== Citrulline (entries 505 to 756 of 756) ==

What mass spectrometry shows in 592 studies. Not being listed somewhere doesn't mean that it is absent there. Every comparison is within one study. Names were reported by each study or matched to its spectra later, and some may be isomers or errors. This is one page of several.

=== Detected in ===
- open ocean seawater (microbial community) | 1 study
- lake water column (microbial community) | 1 study

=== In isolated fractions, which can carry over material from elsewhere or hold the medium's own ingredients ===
- culture medium (Mus musculus) | 3 studies
- cultured cells, culture medium (Acinetobacter johnsonii) | 1 study
- cultured cells, culture medium (Acinetobacter radioresistens) | 1 study
- cultured cells, culture medium (Acutalibacter muris) | 1 study
- egg, polar extract (Apis mellifera) | 1 study
- root exudate (Avena barbata) | 1 study
- cultured cells, culture medium (Bacteroides caecimuris) | 1 study
- cultured cells, culture medium (Bifidobacterium animalis) | 1 study
- cultured cells, culture medium (Blautia coccoides) | 1 study
- cultured cells, culture medium (Clostridium innocuum) | 1 study
- cultured cells, culture medium (Collinsella aerofaciens) | 1 study
- cultured cells, culture medium (Cutibacterium acnes) | 1 study
- cultured cells, culture medium (Eggerthella lenta) | 1 study
- cultured cells, culture medium (Enterococcus faecalis) | 1 study
- cultured cells, culture medium (Escherichia coli) | 1 study
- cultured cells, culture medium (Flavonifractor plautii) | 1 study
- breast milk, fat fraction (Homo sapiens) | 1 study
- breast milk, skim fraction (Homo sapiens) | 1 study
- endometrial mesenchymal stem cells, culture medium (Homo sapiens) | 1 study
- HT-29 cells, culture medium (Homo sapiens) | 1 study
- Caco-2 cells, culture medium (Homo sapiens) | 1 study
- cardiac fibroblasts, culture medium (Homo sapiens) | 1 study
- BT-474 cells, culture medium (Homo sapiens) | 1 study
- culture medium (Homo sapiens) | 1 study
- CAR-T cells, culture medium (Homo sapiens) | 1 study
- erythrocyte culture medium, culture medium (Homo sapiens with Babesia divergens) | 1 study
- lymphoblastoid cell lines, culture medium (Homo sapiens) | 1 study
- neural progenitor cells, culture medium (Homo sapiens) | 1 study
- cultured cells, culture medium (Limosilactobacillus reuteri) | 1 study
- HL-1 cells, culture medium (Mus musculus) | 1 study
- heart interstitial fluid, interstitial fluid (Mus musculus) | 1 study
- kidney interstitial fluid, interstitial fluid (Mus musculus) | 1 study
- liver interstitial fluid, interstitial fluid (Mus musculus) | 1 study
- lung interstitial fluid, interstitial fluid (Mus musculus) | 1 study
- mesenchymal stem cells, cytosol (Mus musculus) | 1 study
- mesenchymal stem cells, mitochondria (Mus musculus) | 1 study
- cultured cells, culture medium (Streptococcus mutans) | 1 study
- HEC-1-A cells, culture medium (Streptococcus pyogenes with Homo sapiens) | 1 study
- cultured cells, culture medium (Veillonella parvula) | 1 study
- culture medium (microbial community with Mus musculus) | 1 study
- reactor water, culture medium (microbial community) | 1 study

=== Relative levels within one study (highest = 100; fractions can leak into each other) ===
- Canis lupus familiaris: ileum 100, duodenum 59, rectum 8, colon 7
- Mus musculus: cerebellum 100, olfactory bulb 81, pons 69, medulla 68, down to hypothalamus 35
- Mus musculus: heart 100, lung 46, liver 18, kidney 10
- Mus musculus: heart interstitial fluid interstitial fluid 100, lung interstitial fluid interstitial fluid 44, kidney interstitial fluid interstitial fluid 12, liver interstitial fluid interstitial fluid 6

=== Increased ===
- mouse 3T3-L1 cells; MDI differentiation day 4 vs undifferentiated: 2.7× (n=3)
- mouse 3T3-L1 cells; MDI differentiation day 8 vs undifferentiated: 1.6× (n=3)
- mouse 3T3-L1 cells; dimethyl-α-KG vs none, Idh3b siRNA, day 7 of differentiation: 1.6× (n=3)
- human A549 cells; Rickettsia parkeri infection (4 days) vs mock-infected: 13× (n=5)
- human A549 lung cancer cells with doxycycline-inducible NRF2 shRNA and luciferase control; A-485 vs DMSO, both with doxycycline: 1.6× (n=4)
- biofilms of Escherichia coli grown for 72 h in CFA medium; 0.15% MgSO4 vs 0.01% MgSO4: 1.9× (n=5)
- biofilms of Escherichia coli grown for 72 h in CFA medium; 0.40% MgSO4 vs 0.01% MgSO4: 2.5× (n=5)
- biofilms of Escherichia coli grown for 72 h in CFA medium; 0.50% MgSO4 vs 0.01% MgSO4: 2.2× (n=5)
- fasting blood plasma of adult humans; type 1 diabetes with poor glycemic control vs non-diabetic controls: 1.7× (n=14)
- plasma of mice bearing WM3000 human melanoma xenografts; LCT-MCT ketogenic diet vs control diet: 1.6× (n=12)
- blood serum of male Wistar IGS rats; RYGB surgery vs diet-induced obesity without surgery: 1.9× (n=9)
- serum of adult mice; chronic 5% CCl4 vs olive oil control: 1.6× (n=6)
- mouse bone marrow-derived macrophages; LPS (24 h) vs untreated, in wild type: 3.5× (n=5)
- bone marrow-derived macrophages from mice, cultured with L929-conditioned medium; LPS priming and ATP stimulation vs untreated: 1.7× (n=4)
- bone marrow-derived macrophages from WT mice; heat-killed E. coli (18 h) vs untreated: 3.9× (n=6)
- bone marrow-derived macrophages from tamoxifen-induced Cre RagA knockout mice; heat-killed E. coli (18 h) vs untreated, in RagA knockout: 8.3× (n=6)
- bone marrow-derived macrophages differentiated in culture from mice; live E. coli (18 h) vs untreated, wild type: 4.8× (n=3)
- bone marrow-derived macrophages differentiated in culture from mice; heat-killed E. coli (18 h) vs untreated, wild type: 3.6× (n=3)
- human iPSC-derived brain organoids; PTEN and TP53 knockout vs wild type, both 4 months old: 1.9× (n=5)
- human iPSC-derived brain organoids; PTEN, TP53 and NF1 knockout vs wild type, all 4 months old: 1.9× (n=5)
- bronchoalveolar lavage fluid of adult male C57BL/6 mice; bleomycin (1 week) vs saline: 1.6× (n=6)
- human BT-474 breast cancer cells; 20 mM dimethylmalonate vs untreated: 2.6× (n=3)
- human BT-474 breast cancer cells; 0.05 µM rotenone vs untreated (24 h): 1.9× (n=3)
- human BT-474 breast cancer cells; 0.1 µM rotenone vs untreated (24 h): 2.2× (n=3)
- human BT-474 breast cancer cells; 1 µM rotenone vs untreated (24 h): 3× (n=3)
- human BT-474 breast cancer cells; 2 µM rotenone vs untreated (24 h): 3× (n=3); this study has 3 more such comparisons
- human BT-474 breast cancer cells; 5 µM Fasnall vs vehicle: 1.6× (n=3)
- human BT-474 breast cancer cells; 10 µM Fasnall vs vehicle: 2.4× (n=3)
- human BT-474 breast cancer cells; 20 µM Fasnall vs vehicle: 3.4× (n=3)
- human BT-474 breast cancer cells; 40 µM Fasnall vs vehicle: 4.7× (n=3)
- human BT-474 breast cancer cells (intracellular metabolites); 5 uM Fasnall vs untreated: 1.8× (n=3)
- human BT-474 breast cancer cells (intracellular metabolites); 40 uM Fasnall vs untreated: 2.5× (n=3)
- CD4+ T cells isolated from spleens of Fbxo7 LacZ mice and activated in culture with anti-CD3 and anti-CD28; Fbxo7 LacZ/LacZ mutant vs wild type, both activated for 48 h: 2.4× (n=6)
- cecal contents of adult C57BL/6 mice; streptomycin treatment vs untreated: 2.9× (n=4)
- cecal content of cefoperazone-treated adult C57BL/6 mice; 30 h after C. difficile challenge vs before challenge: 1.7× (n=7)
- cecal contents of C57BL/6 mice; DSS colitis (1.5% DSS for 5 days) vs control: 11× (n=5)
- cecal contents of adult male Swiss Webster mice; five-member bacterial community vs germ-free: 6.8× (n=9)
- cecal contents of adult male Swiss Webster mice; six-member bacterial community vs germ-free: 8.1× (n=9)
- cecal contents of adult male Swiss Webster mice; conventional microbiota vs germ-free: 9.6× (n=3)
- cecal contents of adult male Swiss Webster mice; Citrobacter portucalensis mono-colonization vs germ-free: 2.2× (n=8)
- cecum content of 12-week-old mice; simplified microbiota colonization vs germ-free: 2.5× (n=8)
- cecum content of 12-week-old mice; SPF microbiota colonization vs germ-free: 6.1× (n=7)
- cecal contents of BALB/c mice colonized with a 14-member synthetic human gut microbiota vs cecal contents of germ-free BALB/c mice; 14SM colonization vs germ-free, both on fiber-free diet: 11× (n=4)
- cecal contents of BALB/c mice colonized with a 14-member synthetic human gut microbiota vs cecal contents of germ-free BALB/c mice; 14SM colonization vs germ-free, both on fiber-rich diet: 3.2× (n=4)
- cecum of male C57BL/6J mice; high-fat high-sucrose (western) diet vs chow diet: 1.8× (n=3)
- colon tissue of adult wild-type C57BL/6 mice; Citrobacter rodentium infection vs untreated, in wild-type mice: 1.6× (n=5)
- colon tissue of adult Acod1-/- C57BL/6 mice; Citrobacter rodentium infection vs untreated, in Acod1-/- mice: 2.4× (n=5)
- Staphylococcus aureus cells grown 4 h in tryptic soy broth without dextrose; nos mutant vs wild type: 2.4× (n=3)
- intracellular metabolites of Sinorhizobium meliloti Rm2011 cells grown in M9 minimal medium with sucrose; pSymA deletion vs wild type: 1.6× (n=5)
- intracellular metabolites of Sinorhizobium meliloti Rm2011 cells grown in M9 minimal medium with sucrose; pSymB deletion vs wild type: 1.6× (n=5)
- Saccharomyces cerevisiae cells grown in synthetic complete medium; histone H3 H113N mutant vs wild type: 2.5× (n=5)
- Staphylococcus aureus UAMS-1 cells grown in TSB with 14 mM glucose; ccpA mutant vs wild type, 3 h: 2.5× (n=3)
- culture supernatant of Lactobacillus reuteri grown anaerobically in modified BHI broth vs uninoculated modified BHI broth processed like culture supernatants; Limosilactobacillus reuteri culture vs uninoculated medium: 18× (n=4)
- culture supernatant of Enterococcus faecalis grown anaerobically in modified BHI broth vs uninoculated modified BHI broth processed like culture supernatants; Enterococcus faecalis culture vs uninoculated medium: 3× (n=4)
- Escherichia coli BW25113 cells grown in MOPS rich medium vs Escherichia coli BW25113 cells grown in MOPS minimal medium with glucose; MOPS rich medium vs MOPS minimal medium, growth stages pooled: 97× (n=12)
- culture supernatant of Eggerthella lenta in defined EDM1 medium; DSM 2243 culture vs uninoculated medium, both with 0 mM acetate at 50 h: 76× (n=3)
- culture supernatant of Eggerthella lenta in defined EDM1 medium; AB8n2 culture vs uninoculated medium, both with 0 mM acetate at 50 h: 140× (n=3)
- culture supernatant of Eggerthella lenta in defined EDM1 medium; Valencia culture vs uninoculated medium, both with 0 mM acetate at 50 h: 62× (n=3)
- culture supernatant of Eggerthella lenta in defined EDM1 medium; DSM 2243 culture vs uninoculated medium, both with 10 mM acetate at 50 h: 7.7× (n=3); this study has 5 more such comparisons
- culture supernatant of Eggerthella lenta grown in defined EDM1 medium; 1 mM acetate vs no added acetate, strain AB8n2, 47.5 h: 2× (n=3)
- culture supernatant of Eggerthella lenta grown in defined EDM1 medium; 10 mM acetate vs no added acetate, strain AB8n2, 47.5 h: 1.7× (n=3)
- culture supernatant of Eggerthella lenta grown in defined EDM1 medium; 1 mM acetate vs no added acetate, strain Valencia, 47.5 h: 2.1× (n=3)
- culture supernatant of Eggerthella lenta grown in defined EDM1 medium; 10 mM acetate vs no added acetate, strain Valencia, 47.5 h: 2× (n=3)
- SAM1 SAM2 double-knockout Saccharomyces cerevisiae cells (CEN.PK); 4 h after SAM withdrawal vs 0 h: 1.9× (n=3)
- SAM1 SAM2 double-knockout Saccharomyces cerevisiae cells (CEN.PK); 6 h after SAM withdrawal vs 0 h: 1.9× (n=3)
- Bacillus subtilis CU1065 cells grown in LB; 0.15 mM MnCl2 vs untreated: 2.2× (n=3)
- Bacillus subtilis CU1065 cells grown in LB; 0.15 mM MnCl2 for 60 min vs untreated, yqgC sodA deletion: 7.1× (n=3)
- culture supernatant of Pseudomonas aeruginosa CW41 in a hollow-fiber infection model; ceftolozane/tazobactam 4.5 g/day vs untreated, at 47 h: 6.8× (n=3)
- culture supernatant of Pseudomonas aeruginosa CW41 in a hollow-fiber infection model; ceftolozane/tazobactam 9 g/day vs untreated, at 47 h: 7.5× (n=3)
- cell-free conditioned ZMB1 medium from Streptococcus thermophilus cultures vs cell-free ZMB1 chemically defined bacterial culture medium; Streptococcus thermophilus conditioned medium vs uninoculated medium: 4.4× (n=3)
- anaerobic liquid cultures of Eggerthella lenta (cells and medium); 48 h vs 6 h of growth in BHI-R medium: 3.6× (n=3)
- anaerobic liquid cultures of Eggerthella lenta (cells and medium); 48 h vs 6 h of growth in CHG-R medium: 3.8× (n=3)
- anaerobic liquid cultures of Eggerthella lenta (cells and medium); 48 h vs 6 h of growth in Gifu-R medium: 3.4× (n=3)
- anaerobic liquid cultures of Eggerthella lenta (cells and medium); 48 h vs 6 h of growth in Mega-R medium: 3.7× (n=3)
- epididymal white adipose tissue of adult male C57BL/6J mice; isoflurane overdose vs cervical dislocation: 1.6× (n=8)
- culture supernatant of human A+ erythrocyte cultures; Babesia divergens infection vs uninfected: 39× (n=5)
- feces of adult male Swiss Webster mice; six-member bacterial community vs germ-free: 8.7× (n=3)
- feces of adult male Swiss Webster mice; conventional microbiota vs germ-free: 13× (n=3)
- feces of adult male Swiss Webster mice; Citrobacter portucalensis mono-colonization vs germ-free: 2.2× (n=8)
- stool of mice; 7 Gy irradiation vs not irradiated, both after saline infusion: 4.2× (n=4)
- stool of mice; 8 Gy irradiation vs not irradiated, both after saline infusion: 3.9× (n=4)
- stool of mice; 9 Gy irradiation vs not irradiated, both after saline infusion: 2.4× (n=4)
- stool of mice; 10 Gy irradiation vs not irradiated, both after saline infusion: 2.5× (n=4)
- stool of people with primary Clostridioides difficile infection; week 2 vs week 1 after diagnosis: 1.6× (n=46)
- stool of people with primary Clostridioides difficile infection; week 4 vs week 1 after diagnosis: 1.9× (n=36)
- feces of infants and young children; age 24 months vs birth: 2.7× (n=40)
- feces of adult male C57BL/6 mice; specific pathogen free microbiota vs germ-free: 73× (n=6)
- culture supernatant of human HEC-1-A endometrial cancer cells; fabT mutant S. pyogenes (16 h) vs uninoculated: 1.7× (n=3)
- hippocampus of adult female Sprague-Dawley rats; oral contraceptives vs saline: 1.8× (n=8)
- culture medium of HL-1 atrial cardiomyocyte cells transduced with MuRF1 shRNA adenovirus; 6 h stretch vs no stretch, MuRF1 shRNA: 2.2× (n=6)
- culture medium of HL-1 atrial cardiomyocyte cells transduced with MuRF1 shRNA adenovirus vs culture medium of HL-1 atrial cardiomyocyte cells transduced with scrambled shRNA adenovirus; MuRF1 shRNA vs scrambled shRNA, no stretch: 2.1× (n=6)
- human HOG oligodendroglioma cells expressing IDH1 R132H vs human HOG oligodendroglioma cells expressing empty vector; IDH1 R132H vs empty vector, both with DMSO: 1.9× (n=8)
- human HTR-8/SVneo trophoblast cells; DCVC (6 h) vs untreated: 1.5× (n=5)
- human K562 cells; 1000 nM methotrexate (24 h) vs vehicle: 1.6× (n=10)
- kidney of adult male C57BL/6 mice; ischemia-reperfusion injury vs sham: 2.9× (n=4)
- kidneys of newborn (P0) mice; prenatal rapamycin vs vehicle in Tsc1 knockout: 1.6× (n=5)
- perfusate of isolated pig kidneys perfused normothermically with autologous whole blood; 60 min warm ischemia vs no ischemia, after 60 min of perfusion: 8.6× (n=6)
- left ventricular myocardium of human hearts; ischemic cardiomyopathy vs donor, males: 2.9× (n=7)
- left ventricular myocardium of human hearts; dilated cardiomyopathy vs donor, males: 2.5× (n=7)
- liver of adult male C57BL/6J mice; continuous isoflurane anesthesia vs cervical dislocation: 3.3× (n=8)
- liver of C57BL/6 mice; day 1 vs day 7 after birth: 4.1× (n=3)
- liver of adult female NSG mice; Fasnall (6 h) vs control: 1.5× (n=3)
- liver of male P45-50 mice after overnight fasting; Ndufs4 knockout vs wild type: 1.6× (n=19)
- lungs of 10-week-old female WT C57BL/6J mice; ozone (2 ppm, 3 h) vs room air in WT mice: 1.7× (n=8)
- lungs of 10-week-old female db/db mice; ozone (2 ppm, 3 h) vs room air in db/db mice: 1.9× (n=8)
- lung tissue of adult male C57BL/6J mice; ozone vs air, both on control water: 1.8× (n=8)
- lung of adult male C57BL/6 mice; ischemic acute kidney injury (24 h) vs sham surgery (24 h): 1.5× (n=10)
- human MDA-MB-231 breast cancer cells; hSPAR overexpression vs empty vector: 3× (n=3)
- human MDA-MB-231 breast cancer cells; hSPAR-C overexpression vs empty vector: 3× (n=3)
- mouse erythroleukemia (MEL) cells; GF109203X vs vehicle, both at 100 nM folic acid: 19× (n=4)
- A375 human melanoma xenograft tumors in mice; long-chain triglyceride ketogenic diet vs control diet: 1.6× (n=12)
- human monocyte-derived macrophages differentiated with M-CSF; Leishmania donovani infection (12 h) vs uninfected: 3.8× (n=7)
- human monocyte-derived macrophages differentiated with M-CSF; Leishmania donovani infection (36 h) vs uninfected: 4× (n=5)
- human NCI/ADR-RES cancer cells vs human OVCAR-8 ovarian cancer cells; chemoresistant NCI/ADR-RES vs chemosensitive parental OVCAR-8 cells: 2.1× (n=4)
- differentiated mouse podocyte cell line cells; Tug1 knockdown vs pLKO control: 9.2× (n=3)
- primary human pulmonary artery smooth muscle cells grown in culture; idiopathic pulmonary arterial hypertension vs control: 1.6× (n=5)
- human A+ erythrocyte cultures (pellets); Babesia divergens infection vs uninfected: 3.2× (n=5)
- right ventricular free wall of adult male rats; SC144 vs vehicle, both in monocrotaline rats: 1.7× (n=10)
- 12-day-old Arabidopsis thaliana Col-0 seedlings; acc1-5 mutant vs wild type: 16× (n=7)
- cooked pectoralis profundus muscle of Black Angus cattle; pasture-finished vs grain-finished: 2× (n=18)
- particulate microbial community from surface seawater at an equatorial North Pacific station near 2.6°N; 96 h incubation with 13C7,15N-homarine vs T0 with 13C7,15N-homarine: 2.8× (n=3)
- Gr1-positive tumor-associated myeloid cells isolated by magnetic beads from brain tumors of glioma-bearing mice; radiation plus nanoparticle therapy vs radiation alone: quantified only in radiation + nanoparticle (n=3)
- urine of adults with cholelithiasis vs urine of adults; cholelithiasis with Liver-Gallbladder Damp-Heat syndrome vs healthy: 3× (n=28)
- whole stage 41 Xenopus tropicalis tadpoles; human IMPDH2 S160del overexpression vs uninjected: 1.8× (n=5)
- whole stage 41 Xenopus tropicalis tadpoles; human IMPDH2 S160del vs wild-type human IMPDH2 overexpression: 2× (n=5)

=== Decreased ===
- human A375 melanoma cells; ranolazine vs no ranolazine in vemurafenib-resistant cells: 5.1× (n=4)
- blood plasma of Malian individuals infected with Plasmodium falciparum; febrile malaria in transmission season vs asymptomatic infection at end of dry season: 1.6× (n=12)
- blood plasma of healthy adults with overweight or obesity; high-dose glucagon vs placebo, both at 71 h of infusion: 1.5× (n=10)
- blood plasma of adult humans; nonalcoholic fatty liver disease vs healthy control: 1.9× (n=18)
- plasma from adult humans; septic shock vs ambulatory controls: 2× (n=19)
- plasma from adult humans; bacteremia without sepsis vs ambulatory controls: 1.9× (n=18)
- plasma of adult rhesus macaques; SIV infection (14 days) vs uninfected, both on ad libitum diet: 4.7× (n=6)
- plasma of adult rhesus macaques; SIV infection (14 days) vs uninfected, both on caloric restriction: 4.9× (n=6)
- serum of mice; 8% hypoxia for 2 days vs normoxia: 1.7× (n=8)
- serum of human adults; sepsis-induced direct ARDS vs non-ARDS controls: 2.4× (n=30)
- mouse bone marrow-derived macrophages; Nos2 knockout vs wild type, both with LPS for 24 h: 3.8× (n=5)
- brain of adult zebrafish; antimicrobials vs untreated control: 1.9× (n=8)
- in vitro differentiated CD4+ T cells from wild-type C57BL/6 mice; Th17 conditions vs no added cytokines, wild type: 11× (n=3)
- cecal contents of 129S6/SvEvTac mice; high-fat diet (placebo water) vs chow diet: 3.1× (n=4)
- cecal contents of 129S1/SvImJ mice; metronidazole vs placebo, both on high-fat diet: 1.6× (n=4)
- cecal contents of 129S1/SvImJ mice; vancomycin vs placebo, both on high-fat diet: 3.2× (n=4)
- cecal contents of C57BL/6J mice; metronidazole vs placebo, both on high-fat diet: 6.7× (n=4)
- cecal contents of C57BL/6J mice; vancomycin vs placebo, both on high-fat diet: 15× (n=4)
- cecal contents of gnotobiotic Swiss Webster mice colonized with B. thetaiotaomicron, C. sporogenes and E. coli; wild-type C. difficile R20291 infection vs uninfected: 1.7× (n=4)
- cecal contents of gnotobiotic Swiss Webster mice colonized with B. thetaiotaomicron, C. sporogenes and E. coli; wild-type vs toxin-deficient C. difficile R20291 infection: 1.7× (n=5)
- cecal contents of adult male Swiss Webster mice; Bacteroides thetaiotaomicron mono-colonization vs germ-free: 2.4× (n=4)
- cecal contents of adult male Swiss Webster mice; Clostridium sporogenes mono-colonization vs germ-free: 2.7× (n=4)
- luminal contents of the cecum of C57BL/6 mice; amoxicillin vs vehicle: 2.4× (n=6)
- cecal contents of BALB/c mice colonized with a 14-member synthetic human gut microbiota; fiber-rich vs fiber-free diet, both colonized with 14SM: 2.1× (n=4)
- Salmonella Typhimurium ATCC 14028 cells grown in Luria-Bertani medium; LPM virulence-inducing medium (4 h) vs LB rich medium: 3.1× (n=3)
- Staphylococcus aureus cells grown 4 h in tryptic soy broth without dextrose; nos complement vs nos mutant: 1.9× (n=3)
- Streptococcus gordonii DL1 cells grown in chemically defined medium with 0.2% glucose; 5% D-tagatose vs no D-tagatose, both with 0.2% glucose: 2.3× (n=4)
- Staphylococcus aureus UAMS-1 cells grown in TSB with 14 mM glucose; codY mutant vs wild type, 6 h: 3× (n=3)
- anaerobic liquid cultures of Fusobacterium nucleatum (cells and medium); 48 h vs 6 h of growth in Gifu medium: 1.5× (n=3)
- luminal contents of the distal small intestine of C57BL/6 mice; amoxicillin vs vehicle: 4.5× (n=6)
- feces of germ-free C57BL/6 mice; Bacteroides acidifaciens colonization vs germ-free: 3.1× (n=4)
- feces of germ-free C57BL/6 mice; Clostridia consortium colonization vs germ-free: 4.4× (n=4)
- feces of healthy adult domestic shorthair research cats; clindamycin with placebo (end of 21-day treatment) vs baseline: 2.3× (n=4)
- feces of healthy adult domestic shorthair research cats; clindamycin with synbiotic (end of 21-day treatment) vs baseline: 2.9× (n=7)
- feces of adult male Swiss Webster mice; Bacteroides thetaiotaomicron mono-colonization vs germ-free: 1.8× (n=4)
- feces of adult male Swiss Webster mice; Clostridium sporogenes mono-colonization vs germ-free: 3.4× (n=4)
- mouse Fh1-/- kidney-derived cell clones CL1 and CL19 vs mouse Fh1fl/fl kidney-derived cells; Fh1 knockout vs Fh1fl/fl, both with non-targeting siRNA: 1.5× (n=5)
- cultured human fibroblasts from patients; 5 days low serum vs standard culture, patient fibroblasts: 11× (n=7)
- cultured human fibroblasts from patients; 5 days low serum vs standard culture, control fibroblasts: 14× (n=7)
- caudal fin of adult zebrafish; antimicrobials vs untreated control: 1.8× (n=9)
- gastrocnemius muscle of 4-month-old male C57BL/6J mice; Lewis lung carcinoma tumor-bearing vs control: 1.8× (n=4)
- gastrocnemius muscle of 4-month-old male FoxO1,3,4flox/flox mice; 11-day hindlimb immobilization vs control: 1.6× (n=4)
- heart of male C57BL/6NCrl mice; 24-month-old vs 3-month-old: 1.8× (n=7)
- HY19636 mouse pancreatic ductal adenocarcinoma cells; DON vs untreated: 2.1× (n=3)
- HY19636 mouse pancreatic ductal adenocarcinoma cells; DRP-104 vs untreated: quantified only in Control (n=3)
- magnetically purified Plasmodium falciparum 3D7 trophozoite-infected human red blood cells vs uninfected human red blood cells; P. falciparum-infected vs uninfected red blood cells, both untreated: 190× (n=3, technical repeats)
- intestinal epithelial cells from the proximal small intestine of adult Dars2 fl/fl mice; Dars2 knockout vs control, both Dars2 fl/fl mice given tamoxifen: 5.5× (n=8)
- perfusate of isolated pig kidneys perfused normothermically with autologous whole blood; 240 min vs baseline of perfusion, warm ischemia kidneys: 55× (n=6)
- liver of C57BL/6 mice; day 21 vs day 7 after birth: 6.5× (n=5)
- liver of C57BL/6 mice; day 28 vs day 7 after birth: 14× (n=5)
- liver of C57BL/6 mice; day 56 vs day 7 after birth: 13× (n=5)
- liver of adult 129 background mice on standard chow; Sirt5 knockout vs wild type: 1.7× (n=8)
- liver of aged mice vs liver of aged C57BL/6 mice; beta-thalassemia model vs wild type: 1.7× (n=9)
- human MCF7 breast cancer cells with PIK3CA; PIK3CA E545K mutant vs wild type: 1.6× (n=5)
- canine MDCK kidney cells; Exoc5 knockdown vs control: 1.9× (n=6)
- bone marrow mesenchymal stem cells from mouse, commercially obtained, cultured; hypoxia vs normoxia: 1.5× (n=4)
- cytosolic fraction of mouse bone marrow mesenchymal stem cells, cultured; hypoxia vs normoxia: 1.8× (n=4)
- luminal contents of the mid small intestine of C57BL/6 mice; amoxicillin vs vehicle: 3.2× (n=6)
- skeletal muscle of adult zebrafish; antimicrobials vs untreated control: 1.6× (n=9)
- differentiated mouse podocyte cell line cells; Pgc1-alpha overexpression vs Tug1 knockdown alone: 11× (n=3)
- tumor tissue from people with fibrolamellar carcinoma vs liver tissue from people; primary fibrolamellar carcinoma vs adjacent non-malignant liver: 2.8× (n=6)
- FACS-sorted prominin-1-positive proximal tubule cells from kidneys of newborn (P0) mice; rapamycin vs untreated, in Tsc1 knockout: 1.6× (n=3)
- right ventricular free wall of adult male rats; monocrotaline with vehicle vs control: 1.6× (n=10)
- particulate matter from incubated surface seawater microbial community, western Antarctic Peninsula; 3 °C and salinity 21 vs 0 °C and salinity 35: 2× (n=3)
- white quadriceps muscle of male mice aged 45-50 days; Ndufs4 knockout vs wild type: 1.7× (n=19)
- spleen of mice; 11 Gy irradiation vs not irradiated, both iron-infused: 2.1× (n=5)
- human U2OS osteosarcoma cells; etoposide (3 h, no release) vs untreated: 13× (n=3)
- urine of fasted male mice; Ndufs4 knockout vs wild type: 1.5× (n=25)

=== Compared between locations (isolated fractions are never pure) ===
- Mus musculus; cerebellum vs cerebral cortex, both 16 weeks old: 1.6× higher (n=16)
- brain regions of 92-week-old wild-type C57BL/6N mice; cerebellum vs cerebral cortex: 1.6× higher (n=16)
- intestinal contents of healthy adult dogs; colon vs ileum: 3.6× lower (n=6)
- Mus musculus; kidney vs liver: 1.7× lower (n=3)
- Mus musculus; kidney vs heart: 14× lower (n=8)
- Mus musculus interstitial fluid; kidney vs heart interstitial fluid: 10× lower (n=8)
- Mus musculus; liver vs heart: 6.7× lower (n=8)
- Mus musculus interstitial fluid; liver vs heart interstitial fluid: 23× lower (n=8)
- Mus musculus; lung vs heart: 2.1× lower (n=7)
- Mus musculus interstitial fluid; lung vs heart interstitial fluid: 1.7× lower (n=8)
- suspended particulate matter from the North Pacific Subtropical Gyre collected on 0.2 um filters; 175 m vs deep chlorophyll maximum: 4.9× lower (n=33)